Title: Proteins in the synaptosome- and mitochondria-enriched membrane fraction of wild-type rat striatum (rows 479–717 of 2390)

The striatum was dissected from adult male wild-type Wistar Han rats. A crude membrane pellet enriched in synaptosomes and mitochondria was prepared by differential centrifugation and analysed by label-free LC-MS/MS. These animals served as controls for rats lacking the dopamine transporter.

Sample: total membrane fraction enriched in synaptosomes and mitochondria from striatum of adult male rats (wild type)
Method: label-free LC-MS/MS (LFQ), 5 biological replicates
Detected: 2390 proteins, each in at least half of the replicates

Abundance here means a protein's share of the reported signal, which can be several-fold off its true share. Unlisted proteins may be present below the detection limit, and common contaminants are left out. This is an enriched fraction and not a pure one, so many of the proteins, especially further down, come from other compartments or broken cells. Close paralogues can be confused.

Rph3a (Rabphilin-3A): 0.029%, annotated in: cytoplasmic vesicle and secretory vesicle; Lancl1 (Glutathione S-transferase LANCL1): 0.029%, annotated in: cytoplasm and cell membrane; Cbr1 (Carbonyl reductase [NADPH] 1): 0.029%, annotated in: cytoplasm; Ndufb9 (NADH dehydrogenase [ubiquinone] 1 beta subcomplex subunit 9): 0.029%; Pfn2 (Profilin-2): 0.029%, annotated in: cytoplasm and cytoskeleton; Tubb2a (Tubulin beta-2A chain): 0.029%, seen in 3 of 5, annotated in: cytoplasm and cytoskeleton; Pafah1b1 (Platelet-activating factor acetylhydrolase IB subunit alpha): 0.029%, annotated in: cytoplasm and cytoskeleton; Ctnnb1 (Catenin beta-1): 0.028%, annotated in: cytoplasm and nucleus; Pura (Transcriptional activator protein Pur-alpha): 0.028%, annotated in: nucleus; Phyhip (Phytanoyl-CoA hydroxylase-interacting protein): 0.028%; Phgdh (D-3-phosphoglycerate dehydrogenase): 0.028%; Gnaq (Guanine nucleotide-binding protein G(q) subunit alpha): 0.028%, annotated in: cell membrane and Golgi; Itpr1 (Inositol 1,4,5-trisphosphate-gated calcium channel ITPR1): 0.028%, annotated in: endoplasmic reticulum and cytoplasmic vesicle; Ndufb8 (NADH dehydrogenase [ubiquinone] 1 beta subcomplex subunit 8, mitochondrial): 0.028%; Pfkl (ATP-dependent 6-phosphofructokinase, liver type): 0.028%, annotated in: cytoplasm.
Ran/Rasl2-9 (GTP-binding nuclear protein Ran): 0.028%, annotated in: nucleus and cytoplasm; Nefl (Neurofilament light polypeptide): 0.028%, annotated in: cell projection and axon; Echs1 (Enoyl-CoA hydratase, mitochondrial): 0.028%, annotated in: mitochondrion; Hapln2 (Hyaluronan and proteoglycan link protein 2): 0.028%, annotated in: secreted and extracellular space; Atp2b3 (Plasma membrane calcium-transporting ATPase 3): 0.027%, annotated in: cell membrane and presynaptic cell membrane; Tst (Thiosulfate sulfurtransferase): 0.027%, annotated in: mitochondrion; Homer1 (Homer protein homolog 1): 0.027%, annotated in: cytoplasm and postsynaptic density; Atic (Bifunctional purine biosynthesis protein ATIC): 0.027%, annotated in: cytoplasm and cytosol; Gsta3 (Glutathione S-transferase alpha-3): 0.027%, annotated in: cytoplasm; Asrgl1 (Isoaspartyl peptidase/L-asparaginase): 0.027%, annotated in: cytoplasm; Sv2b (Synaptic vesicle glycoprotein 2B): 0.027%, annotated in: cytoplasmic vesicle and secretory vesicle; Txn (Thioredoxin): 0.027%, annotated in: nucleus and cytoplasm; Marcks (Myristoylated alanine-rich C-kinase substrate): 0.027%, annotated in: cell membrane and cytoplasm; Calb1 (Calbindin): 0.027%; Pdhx (Dihydrolipoamide acetyltransferase component of pyruvate dehydrogenase complex): 0.027%.
Gsto1 (Glutathione S-transferase omega-1): 0.027%, annotated in: cytoplasm and cytosol; Rplp2 (Large ribosomal subunit protein P2): 0.027%; Csrp1 (Cysteine and glycine-rich protein 1): 0.027%, annotated in: nucleus; Cox7a2l (Cytochrome c oxidase subunit 7A2-like, mitochondrial): 0.027%; Atl1 (Atlastin-1): 0.027%, annotated in: endoplasmic reticulum and Golgi; Ap3d1 (AP-3 complex subunit delta-1): 0.026%; Slc6a11 (Sodium- and chloride-dependent GABA transporter 3): 0.026%, annotated in: cell membrane; Sh3glb2 (Endophilin-B2): 0.026%, annotated in: cytoplasm; Pclo (Protein piccolo): 0.026%, annotated in: presynaptic active zone; Opcml (Opioid-binding protein/cell adhesion molecule): 0.026%, annotated in: cell membrane; Gnb5 (Guanine nucleotide-binding protein subunit beta-5): 0.026%, annotated in: membrane; Gphn (Gephyrin): 0.026%, annotated in: postsynaptic cell membrane and cell membrane; Rala (Ras-related protein Ral-A): 0.026%, annotated in: cell membrane and cleavage furrow; Dbn1 (Drebrin): 0.026%, annotated in: cytoplasm and cell projection; Anxa5 (Annexin A5): 0.026%.
C2cd2l (RCG58016): 0.025%; Dnm2 (Dynamin-2): 0.025%, annotated in: cytoplasm and cytoskeleton; Lonp1 (Lon protease homolog, mitochondrial): 0.025%, annotated in: mitochondrion; Ppp2ca (Serine/threonine-protein phosphatase 2A catalytic subunit alpha isoform): 0.025%, annotated in: cytoplasm and nucleus; Erp29 (Endoplasmic reticulum resident protein 29): 0.025%, annotated in: endoplasmic reticulum and melanosome; Actr2 (Actin-related protein 2): 0.025%, annotated in: cytoplasm and cytoskeleton; Adam22 (ADAM metallopeptidase domain 22): 0.025%; Tmod2 (Tropomodulin-2): 0.025%, annotated in: cytoplasm and cytoskeleton; Add3 (Gamma-adducin): 0.025%, annotated in: cytoplasm and cytoskeleton; Pdxp (Chronophin): 0.025%, annotated in: cytoplasm and cytosol; Gba (Glucosylceramidase): 0.025%; Coro1a (Coronin-1A): 0.024%, annotated in: cytoplasm and cytoskeleton; Ndufs6 (NADH dehydrogenase [ubiquinone] iron-sulfur protein 6, mitochondrial): 0.024%; Macf1 (Microtubule-actin crosslinking factor 1): 0.024%; Dbi (Acyl-CoA-binding protein): 0.024%, annotated in: endoplasmic reticulum and Golgi.
Etfb (Electron transfer flavoprotein subunit beta): 0.024%, annotated in: mitochondrion; Dstn (Destrin): 0.024%; Negr1 (Neuronal growth regulator 1): 0.024%, annotated in: cell membrane; Idh2 (Isocitrate dehydrogenase [NADP], mitochondrial): 0.024%, annotated in: mitochondrion; Plpp3 (Phospholipid phosphatase 3): 0.024%, annotated in: cell membrane and basolateral cell membrane; Iars2 (Isoleucine--tRNA ligase, mitochondrial): 0.024%; Kpnb1 (Importin subunit beta-1): 0.024%, annotated in: cytoplasm and nucleus; Akr1b1 (Aldo-keto reductase family 1 member B1): 0.024%, annotated in: cytoplasm; Bpnt1 (3'(2'),5'-bisphosphate nucleotidase 1): 0.024%; Ehd3 (EH domain-containing protein 3): 0.024%, annotated in: recycling endosome membrane and cell membrane; Mtpn (Myotrophin): 0.024%, annotated in: cytoplasm and nucleus; Hadhb (Trifunctional enzyme subunit beta, mitochondrial): 0.023%, annotated in: mitochondrion and endoplasmic reticulum; Gpd2 (Glycerol-3-phosphate dehydrogenase, mitochondrial): 0.023%, annotated in: mitochondrion; Aldh9a1 (4-trimethylaminobutyraldehyde dehydrogenase): 0.023%, annotated in: cytoplasm and cytosol; Scn2a (Sodium channel protein type 2 subunit alpha): 0.023%, annotated in: cell membrane.
Cyrib (Fam49b protein): 0.023%; Pitpna (Phosphatidylinositol transfer protein alpha isoform): 0.023%, annotated in: cytoplasm and nucleus; Vat1l (Vesicle amine transport 1-like): 0.023%; Gpd1 (Glycerol-3-phosphate dehydrogenase [NAD(+)], cytoplasmic): 0.023%, annotated in: cytoplasm; H4c2 (Histone H4): 0.023%, annotated in: nucleus and chromosome; Etfa (Electron transfer flavoprotein subunit alpha, mitochondrial): 0.023%, annotated in: mitochondrion; Acad9 (Complex I assembly factor ACAD9, mitochondrial): 0.023%, annotated in: mitochondrion; Slc6a17 (Sodium-dependent neutral amino acid transporter SLC6A17): 0.023%, annotated in: cytoplasmic vesicle and secretory vesicle; P4hb (Protein disulfide-isomerase): 0.023%, annotated in: endoplasmic reticulum and melanosome; Rap1gap (Rap1 GTPase-activating protein): 0.023%; Scamp1 (Secretory carrier-associated membrane protein 1): 0.023%, annotated in: Golgi and recycling endosome membrane; Ncam2 (Neural cell adhesion molecule 2): 0.023%; Anks1b (Ankyrin repeat and sterile alpha motif domain-containing protein 1B): 0.023%, annotated in: cytoplasm and nucleus; Ap3b2 (AP-3 complex subunit beta): 0.023%; Scn2b (Sodium channel regulatory subunit beta-2): 0.022%, annotated in: cell membrane and cell projection.
Gng12 (Guanine nucleotide-binding protein subunit gamma): 0.022%; Actr1a (Alpha-centractin): 0.022%, annotated in: cytoplasm and cytoskeleton; Acot9 (Acyl-CoA thioesterase 9): 0.022%; Gad2 (Glutamate decarboxylase 2): 0.022%, annotated in: cytoplasm and cytosol; Cltb (Clathrin light chain B): 0.022%, annotated in: cytoplasmic vesicle membrane and membrane; Ank3 (Ankyrin-3): 0.022%, annotated in: cytoplasm and cytoskeleton; Gmfb (Glia maturation factor beta): 0.022%; Abi1 (Abl interactor 1): 0.022%, annotated in: cytoplasm and nucleus; Cadm1 (Cell adhesion molecule 1): 0.022%, annotated in: cell membrane and synapse; Ankrd63: 0.022%; Ndufa6 (NADH dehydrogenase [ubiquinone] 1 alpha subcomplex subunit 6): 0.021%; Slc32a1 (Vesicular inhibitory amino acid transporter): 0.021%, annotated in: cytoplasmic vesicle and secretory vesicle; Dusp3 (Dual specificity protein phosphatase): 0.021%; Reep5 (Receptor expression-enhancing protein 5): 0.021%, annotated in: endoplasmic reticulum and sarcoplasmic reticulum membrane; Rhob (Rho-related GTP-binding protein RhoB): 0.021%, annotated in: late endosome membrane and cell membrane.
Rpl4 (Large ribosomal subunit protein uL4): 0.021%, annotated in: cytoplasm; Septin9 (Septin 9): 0.021%; Ngef (Ephexin-1): 0.021%, annotated in: cytoplasm and membrane; Syngr1 (Synaptogyrin-1): 0.021%, seen in 3 of 5, annotated in: cytoplasmic vesicle and secretory vesicle; Gna11 (Guanine nucleotide-binding protein subunit alpha-11): 0.021%, annotated in: cell membrane and cytoplasm; Eif5a (Eukaryotic translation initiation factor 5A-1): 0.021%, annotated in: cytoplasm and nucleus; Kcnab2 (Voltage-gated potassium channel subunit beta-2): 0.02%, annotated in: cytoplasm and membrane; Dnm3 (Dynamin-3): 0.02%, annotated in: cytoplasm and cytoskeleton; Mcu (Calcium uniporter protein): 0.02%; Ptpn5 (Tyrosine-protein phosphatase non-receptor type 5): 0.02%, annotated in: cytoplasm; Ndufs8 (NADH dehydrogenase [ubiquinone] iron-sulfur protein 8, mitochondrial): 0.02%; Pcdh1 (Protocadherin 1): 0.02%; Pgm1 (Phosphoglucomutase-1): 0.02%, annotated in: cytoplasm; Aldh1b1 (Aldehyde dehydrogenase X, mitochondrial): 0.02%, annotated in: mitochondrion; Lrpprc (Leucine-rich PPR motif-containing protein, mitochondrial): 0.02%, annotated in: mitochondrion and nucleus.
Impa1 (Inositol monophosphatase 1): 0.02%, annotated in: cytoplasm; Ube2v2 (Ubiquitin-conjugating enzyme E2 variant 2): 0.02%; Nsfl1c (NSFL1 cofactor p47): 0.02%, annotated in: nucleus and Golgi; Rpn1 (Dolichyl-diphosphooligosaccharide--protein glycosyltransferase subunit 1): 0.019%, annotated in: endoplasmic reticulum; Hyou1 (Hypoxia up-regulated protein 1): 0.019%, annotated in: endoplasmic reticulum; Rplp0 (Large ribosomal subunit protein uL10): 0.019%, annotated in: nucleus and cytoplasm; Ppp2r2a (Serine/threonine-protein phosphatase 2A 55 kDa regulatory subunit B alpha isoform): 0.019%; Cdc42 (Cell division control protein 42 homolog): 0.019%; Lrp1 (Prolow-density lipoprotein receptor-related protein 1): 0.019%, annotated in: cell membrane and membrane; Rpl18 (Large ribosomal subunit protein eL18): 0.019%, annotated in: cytoplasm and cytosol; Ndufb7 (NADH dehydrogenase [ubiquinone] 1 beta subcomplex subunit 7): 0.019%; Pnp (Purine nucleoside phosphorylase): 0.019%, annotated in: cytoplasm; Ndufb5 (NADH dehydrogenase [ubiquinone] 1 beta subcomplex subunit 5, mitochondrial): 0.019%; Rps11 (Small ribosomal subunit protein uS17): 0.019%, seen in 4 of 5, annotated in: cytoplasm and nucleus; Rpl7a (Large ribosomal subunit protein eL8): 0.018%, annotated in: cytoplasm.
Dst (Dystonin): 0.018%; Mapre2 (Microtubule-associated protein RP/EB family member 2): 0.018%, annotated in: cytoplasm and cytoskeleton; Lin7c (Protein lin-7 homolog C): 0.018%, annotated in: cell membrane and basolateral cell membrane; Dlg1 (Disks large homolog 1): 0.018%, annotated in: cell membrane and basolateral cell membrane; Pi4ka (Phosphatidylinositol 4-kinase alpha): 0.018%, annotated in: cytoplasm and cell membrane; Crip2 (Cysteine-rich protein 2): 0.018%; Chchd3 (Coiled-coil-helix-coiled-coil-helix domain containing 3): 0.018%; Apoo (MICOS complex subunit): 0.018%; Impact (Protein IMPACT): 0.018%, annotated in: cytoplasm; Ap2s1 (AP-2 complex subunit sigma): 0.018%, annotated in: cell membrane and membrane; Tagln3 (Transgelin-3): 0.018%; Slc1a4 (Amino acid transporter): 0.018%; Ndufc2 (NADH dehydrogenase [ubiquinone] 1 subunit C2): 0.018%; Cd9 (CD9 antigen): 0.018%, annotated in: cell membrane and membrane; Cndp2 (Cytosolic non-specific dipeptidase): 0.018%, annotated in: cytoplasm.
Grm3 (Metabotropic glutamate receptor 3): 0.018%, annotated in: cell membrane; Rgs7 (Regulator of G-protein signaling 7): 0.018%, annotated in: cytoplasm and cytosol; Ndufa5 (NADH dehydrogenase [ubiquinone] 1 alpha subcomplex subunit 5): 0.018%, annotated in: mitochondrion; Nrcam (Neuronal cell adhesion molecule): 0.018%, annotated in: cell membrane and cell projection; Tomm22 (Mitochondrial import receptor subunit TOM22 homolog): 0.017%, annotated in: mitochondrion; Bsg (Basigin): 0.017%, annotated in: cell membrane and photoreceptor inner segment; Ndufa11 (NADH dehydrogenase [ubiquinone] 1 alpha subcomplex subunit 11): 0.017%, annotated in: mitochondrion; Mpp2 (MAGUK p55 subfamily member 2): 0.017%, annotated in: cell projection and dendrite; Grm5 (Metabotropic glutamate receptor 5): 0.017%, annotated in: cell membrane; Etfdh (Electron transfer flavoprotein-ubiquinone oxidoreductase, mitochondrial): 0.017%, annotated in: mitochondrion; Pip5k1c (Phosphatidylinositol 4-phosphate 5-kinase type-1 gamma): 0.017%, annotated in: cell membrane and endomembrane system; Ndufa7 (NADH dehydrogenase [ubiquinone] 1 alpha subcomplex subunit 7): 0.017%; Rps20 (Small ribosomal subunit protein uS10): 0.017%, annotated in: cytoplasm; Afg3l2 (AFG3 like matrix AAA peptidase subunit 2): 0.017%; Otub1 (Ubiquitin thioesterase OTUB1): 0.017%, annotated in: cytoplasm.
A0A0G2K8Q8: 0.017%, seen in 3 of 5; Arpc5l (Actin-related protein 2/3 complex subunit 5-like protein): 0.017%, annotated in: cytoplasm and cytoskeleton; Eef1g (Elongation factor 1-gamma): 0.017%; Cldn11 (Claudin): 0.017%; Eif4a2 (Eukaryotic initiation factor 4A-II): 0.017%; Dpysl3 (Dihydropyrimidinase-related protein 3): 0.017%, annotated in: cytoplasm and cell projection; Prxl2a (Peroxiredoxin-like 2A): 0.017%, annotated in: cytoplasm and secreted; Anp32a (Acidic leucine-rich nuclear phosphoprotein 32 family member A): 0.017%, annotated in: nucleus and cytoplasm; Timm13 (Mitochondrial import inner membrane translocase subunit Tim13): 0.017%, annotated in: mitochondrion; Cyb5r3 (NADH-cytochrome b5 reductase 3): 0.017%, annotated in: endoplasmic reticulum and mitochondrion; Gpr37l1 (G-protein coupled receptor 37-like 1): 0.017%, annotated in: cell membrane and cell projection; Psma4 (Proteasome subunit alpha type-4): 0.016%, annotated in: cytoplasm and nucleus; Rogdi (Protein rogdi homolog): 0.016%, annotated in: nucleus and presynapse; Acadl (Long-chain specific acyl-CoA dehydrogenase, mitochondrial): 0.016%, annotated in: mitochondrion; Fabp5 (Fatty acid-binding protein 5): 0.016%, annotated in: cytoplasm and nucleus.
Aldh7a1 (Alpha-aminoadipic semialdehyde dehydrogenase): 0.016%, annotated in: cytoplasm and cytosol; Uqcrh (Cytochrome b-c1 complex subunit 6, mitochondrial): 0.016%, annotated in: mitochondrion; Actn4 (Actinin alpha 4): 0.016%; Prkar2a (cAMP-dependent protein kinase type II-alpha regulatory subunit): 0.016%, annotated in: cytoplasm and cell membrane; Efhd2 (EF-hand domain-containing protein D2): 0.016%, annotated in: membrane raft; Dnpep (Aspartyl aminopeptidase): 0.016%; Cracdl (CRACD like): 0.016%; Timm9 (Mitochondrial import inner membrane translocase subunit Tim9): 0.016%, annotated in: mitochondrion; Rpl12 (Large ribosomal subunit protein uL11): 0.016%, annotated in: cytoplasm; Rps4x (Small ribosomal subunit protein eS4): 0.016%, annotated in: cytoplasm and nucleus; Hsd17b4 (Peroxisomal multifunctional enzyme type 2): 0.016%, annotated in: peroxisome; Ndufa12 (NADH dehydrogenase [ubiquinone] 1 alpha subcomplex subunit 12): 0.016%; Slc30a3 (Probable proton-coupled zinc antiporter SLC30A3): 0.016%, annotated in: cytoplasmic vesicle and secretory vesicle; Ppib (Peptidyl-prolyl cis-trans isomerase B): 0.016%, annotated in: endoplasmic reticulum and melanosome; Skp1 (S-phase kinase-associated protein 1): 0.016%.
Adh5 (Alcohol dehydrogenase class-3): 0.016%, annotated in: cytoplasm; Septin4 (Septin-4): 0.016%, annotated in: cytoplasm and cell projection; Lancl2 (LanC-like protein 2): 0.016%; Pcyox1 (Prenylcysteine oxidase 1): 0.016%, annotated in: lysosome; Hibadh (3-hydroxyisobutyrate dehydrogenase, mitochondrial): 0.015%, annotated in: mitochondrion; Mtcl3 (MTCL family member 3): 0.015%; Rpn2 (Dolichyl-diphosphooligosaccharide--protein glycosyltransferase subunit 2): 0.015%, annotated in: endoplasmic reticulum; Psma7 (Proteasome subunit alpha type-7): 0.015%, annotated in: cytoplasm and nucleus; Fbxl16 (F-box/LRR-repeat protein 16): 0.015%; Rufy3 (Protein RUFY3): 0.015%, annotated in: cytoplasm and endomembrane system; Lrrc7 (Leucine-rich repeat-containing protein 7): 0.015%, annotated in: cytoplasm and postsynaptic density; Gprin3: 0.015%; Nrxn3 (Neurexin-3): 0.015%, annotated in: presynaptic cell membrane; Ppfia3 (Liprin-alpha-3): 0.015%, annotated in: cytoplasm and cytoplasmic vesicle; Hint2 (Histidine triad nucleotide binding protein 2): 0.015%.
Ppp1r9a (Neurabin-1): 0.015%, annotated in: cytoplasm and cytoskeleton; Pak1 (Serine/threonine-protein kinase PAK 1): 0.015%, annotated in: cytoplasm and cell junction; Synpr (Synaptoporin): 0.015%, annotated in: cytoplasmic vesicle and secretory vesicle; Iqsec1 (IQ motif and SEC7 domain-containing protein 1): 0.015%, annotated in: cytoplasm and nucleus; A0A0G2JVG3 (Pyruvate kinase): 0.015%; Ndrg4 (Protein NDRG4): 0.015%; Clasp2 (CLIP-associating protein 2): 0.015%, annotated in: cytoplasm and cytoskeleton; Rpl10a (Large ribosomal subunit protein uL1): 0.015%, annotated in: cytoplasm; Myl6 (Myl6 protein): 0.015%; Prkce (Protein kinase C epsilon type): 0.015%, annotated in: cytoplasm and cytoskeleton; Dync1li1 (Cytoplasmic dynein 1 light intermediate chain 1): 0.015%, annotated in: cytoplasm and chromosome; Nme2 (Nucleoside diphosphate kinase B): 0.015%, annotated in: cytoplasm and cell projection; Rpl5 (Large ribosomal subunit protein uL18): 0.015%, annotated in: cytoplasm and nucleus; Rpl13 (Large ribosomal subunit protein eL13): 0.015%, annotated in: cytoplasm; Rhog (Rho-related GTP-binding protein RhoG): 0.015%.
Plxna4 (Plexin-A4): 0.015%; Glo1 (Lactoylglutathione lyase): 0.015%; Slc6a1 (Sodium- and chloride-dependent GABA transporter 1): 0.015%, annotated in: cell membrane and presynapse; Rack1 (Small ribosomal subunit protein RACK1): 0.014%, annotated in: cell membrane and cytoplasm; Fis1 (Mitochondrial fission 1 protein): 0.014%, annotated in: mitochondrion and peroxisome; Ctsb (Cathepsin B): 0.014%, annotated in: lysosome and melanosome; Rps12 (Small ribosomal subunit protein eS12): 0.014%, annotated in: nucleus and nucleolus; Dclk1 (Serine/threonine-protein kinase DCLK1): 0.014%; Oat (Ornithine aminotransferase, mitochondrial): 0.014%, annotated in: mitochondrion; Tom1l2 (Target of myb1 like 2 membrane trafficking protein): 0.014%; Psma6 (Proteasome subunit alpha type-6): 0.014%, annotated in: cytoplasm and nucleus; Cst3 (Cystatin-C): 0.014%, annotated in: secreted; Ndufs7: 0.014%; Cd200 (Cd200 molecule): 0.014%.